**GLYMA_18G299700, Uncharacterized protein in Glycine max [K7MVK8]**

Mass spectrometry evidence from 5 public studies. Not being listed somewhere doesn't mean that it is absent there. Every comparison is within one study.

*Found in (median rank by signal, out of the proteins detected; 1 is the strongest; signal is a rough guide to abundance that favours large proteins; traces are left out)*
miso (microbial community with Glycine max) — rank 240 of 1200 (1 study)
leaf — rank 660 of 4500 (2 studies, 410 to 920)
radicle — rank 580 of 3100 (1 study)
root — rank 980 of 5500 (1 study)
tofu — rank 530 of 1300 (1 study)